Plasma metabolites of healthy household contacts of tuberculosis patients in Africa at enrolment (rows 1–259 of 519)

Blood plasma was collected at enrolment from HIV-negative people living with someone who had active tuberculosis, at sites of a multi-site African cohort. These samples come from contacts who stayed free of tuberculosis over two years of follow-up and served as matched controls for contacts who went on to develop the disease. Untargeted mass spectrometry was used to profile small molecules in the plasma.

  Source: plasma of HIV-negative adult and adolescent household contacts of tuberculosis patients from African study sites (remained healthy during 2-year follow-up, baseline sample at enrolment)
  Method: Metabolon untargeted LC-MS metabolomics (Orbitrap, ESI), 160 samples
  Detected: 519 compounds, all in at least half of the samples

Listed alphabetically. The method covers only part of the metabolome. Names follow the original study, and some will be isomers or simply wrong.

  1,3-Dimethyluric acid
  1,5-Anhydroglucitol
  1,6-Anhydroglucose
  1,7-Dimethyluric acid
  1-Methyladenosine
  1-Methylhistidine
  1-Methylpipecolic acid
  1-Methylxanthine
  1-Ribosylimidazoleacetic acid (tentative)
  11-Dehydrocorticosterone
  12,13-DiHOME
  13-HODE or 9-HODE
  15-Methylpalmitic acid or 2-Methylpalmitic acid
  16-Hydroxypalmitic acid
  16alpha-Hydroxy-DHEA 3-sulfate
  17-Methylstearic acid
  2'-Deoxyuridine
  2'-O-Methyluridine
  2,3-Dihydroxy-5-methylthio-4-pentenoic acid (tentative)
  2-Aminoadipic acid
  2-Aminobutyric acid
  2-Aminoheptanoic acid
  2-Aminooctanoic acid
  2-Ethylhexanoic acid
  2-Ethylphenyl sulfate
  2-Furoylglycine
  2-Hydroxybutyric acid
  2-Hydroxydecanoic acid
  2-Hydroxyglutaric acid
  2-Hydroxyisobutyric acid
  2-Hydroxyisovaleric acid
  2-Hydroxyoctanoic acid
  2-Hydroxypalmitic acid
  2-Hydroxystearic acid
  2-Oxoarginine (tentative)
  2-Oxoglutaric acid
  2-Piperidinone
  2-Pyrrolidinone
  21-Hydroxypregnenolone disulfate
  3,7-Dihydroxy-5-cholestenoic acid
  3-(3-Sulfooxyphenyl)propanoic acid (tentative)
  3-(4-Hydroxyphenyl)lactic acid
  3-Ethylphenyl sulfate
  3-Formylindole
  3-Hydroxy-2-ethylpropionic acid
  3-Hydroxybutyric acid
  3-Hydroxydecanoic acid
  3-Hydroxyhippuric acid
  3-Hydroxyisobutyric acid
  3-Hydroxyisovaleric acid
  3-Hydroxyoctanoic acid
  3-Hydroxypropanoic acid
  3-Hydroxysebacic acid
  3-Methyl-2-oxobutanoic acid
  3-Methyl-2-oxopentanoic acid
  3-Methylcatechol sulfate
  3-Methylglutarylcarnitine
  3-Methylhistidine
  3-Methylxanthine
  3-Phenylpropanoic acid
  3-S-Cysteinyl-2-methylpropanoic acid (tentative)
  3-Ureidopropionic acid
  3beta-Hydroxy-5-cholenoic acid
  4-Acetamidobutanoic acid
  4-Acetylphenol sulfate
  4-Allylphenol sulfate
  4-Ethylphenyl sulfate
  4-Guanidinobutanoic acid
  4-Hydroxyhippuric acid
  4-Hydroxyphenylacetic acid
  4-Methyl-2-oxopentanoic acid
  4-Methylcatechol sulfate
  4-Pyridoxic acid
  4-Vinylphenol sulfate
  5,6-Dihydrouridine
  5-Acetylamino-6-amino-3-methyluracil
  5-HETE
  5-Hydroxyhexanoic acid
  5-Hydroxyindoleacetic acid
  5-Hydroxymethyl-2-furoic acid
  5-Methyluridine
  5alpha-Androstane-3alpha,17beta-diol disulfate
  5alpha-Androstane-3beta,17alpha-diol disulfate
  5alpha-Androstane-3beta,17beta-diol disulfate
  5alpha-Pregnan-3beta,20alpha-diol monosulfate
  5alpha-Pregnane-3,20beta-diol disulfate
  5alpha-Pregnane-3beta,20alpha-diol disulfate
  6-Bromotryptophan
  6-Oxopiperidine-2-carboxylic acid
  7-Methylguanine
  7-Methylxanthine
  7alpha-Hydroxy-3-oxo-4-cholestenoic acid
  7alpha-Hydroxycholesterol
  7beta-Hydroxycholesterol
  9,10-DiHOME
  Acetoacetic acid
  Acisoga
  Adenine
  Adenosine
  ADMA or SDMA
  Alanine
  Alanylleucine
  Allantoin
  Alloisoleucine
  alpha-Tocopherol
  Androstanediol monosulfate
  Androsterone glucuronide
  Androsterone sulfate
  Arabinose
  Arabitol
  Arabonic acid
  Arachidonic acid
  Arginine
  Argininic acid
  Asparagine
  Asparagylisoleucine
  Asparagylleucine
  Aspartic acid
  Aspartylleucine
  Aspartylphenylalanine
  Aspartylvaline
  Benzoic acid
  beta-Alanine
  Betaine
  Bilirubin
  Bilirubin (tentative)
  Biliverdin
  C-Glycosyltryptophan (tentative)
  Caffeine
  CAR 10:0
  CAR 10:1
  CAR 12:0 (tentative)
  CAR 12:1
  CAR 14:0
  CAR 14:1 (tentative)
  CAR 16:0
  CAR 18:0
  CAR 18:1
  CAR 18:2 (tentative)
  CAR 2:0
  CAR 3:0
  CAR 4:0
  CAR 5:0
  CAR 5:1
  CAR 6:0
  CAR 6:0;OH
  CAR 8:0
  CAR 8:0;DC
  Carnitine
  Cholesterol
  Cholic acid
  Choline
  Cinnamoylglycine
  cis-Vaccenic acid
  Citric acid
  Citrulline
  CMPF
  Corticosterone
  Cortisol
  Cortisone
  Creatine
  Creatinine
  Cyclo(Gly-Pro)
  Cyclo(leucyl-prolyl)
  Cyclo(Phe-Pro)
  Cysteine
  Cysteine-glutathione disulfide
  Cysteinylglycine disulfide
  Cystine
  Cytidine
  Deoxycarnitine
  Des-Arg9-bradykinin
  DHA
  DHEA sulfate
  Dihydrothymine
  Dihydrouracil
  Dimethyl sulfone
  Dimethylglycine
  Dodecanedioic acid
  EPA
  Epiandrosterone sulfate
  Ergothioneine
  Erythritol
  Erythronic acid (tentative)
  Ethanolamine
  Etiocholanolone glucuronide
  FA 10:0
  FA 11:1
  FA 12:0
  FA 12:1
  FA 14:1
  FA 14:2 (tentative)
  FA 17:0
  FA 17:1
  FA 18:3
  FA 19:1
  FA 20:0
  FA 20:1
  FA 20:2
  FA 20:3
  FA 22:1
  FA 22:2
  FA 22:3
  FA 22:4
  FA 22:5
  FA 6:0
  FA 7:0
  FA 8:0
  Ferulic acid 4-sulfate
  Fibrinopeptide B (1-13) (tentative)
  Fructose
  Fucose
  Fumaric acid
  gamma-CEHC
  gamma-CEHC glucuronide (tentative)
  gamma-Glutamylalanine
  gamma-Glutamylglutamic acid
  gamma-Glutamylglutamine
  gamma-Glutamylisoleucine (tentative)
  gamma-Glutamylleucine
  gamma-Glutamylmethionine
  gamma-Glutamylphenylalanine
  gamma-Glutamyltryptophan
  gamma-Glutamyltyrosine
  gamma-Glutamylvaline
  gamma-Tocopherol
  Gentisic acid
  Gluconic acid
  Glucose
  Glucuronic acid
  Glutamic acid
  Glutamine
  Glutaminylleucine
  Glutamylleucine (tentative)
  Glutamylvaline
  Gly-Phe
  Glyceric acid
  Glycerol
  Glycerol 2-phosphate
  Glycerol 3-phosphate
  Glycerophosphocholine
  Glycine
  Glycochenodeoxycholic acid
  Glycocholenic acid sulfate (tentative)
  Glycocholic acid
  Glycodeoxycholic acid
  Glycodeoxycholic acid sulfate
  Glycohyocholic acid
  Glycolic acid
  Glycolithocholic acid sulfate (tentative)
  Glycoursodeoxycholic acid
  Glycylleucine
  Glycylproline
  Glycyltryptophan
  Guanidoacetic acid
  Guanosine
  Hexadecanedioic acid
  Hexanoylglutamine
  Hippuric acid

The list covers a wide range of circulating metabolite classes: amino acids and dipeptides, acylcarnitines, lysophospholipids, free fatty acids, conjugated bile acids and sulfated steroids such as DHEA sulfate and androsterone sulfate. Several compounds come from diet or gut microbes rather than host metabolism, including caffeine and its methylxanthine breakdown products, piperine from black pepper, and the microbial products p-cresol sulfate, indoxyl sulfate and phenylacetylglutamine.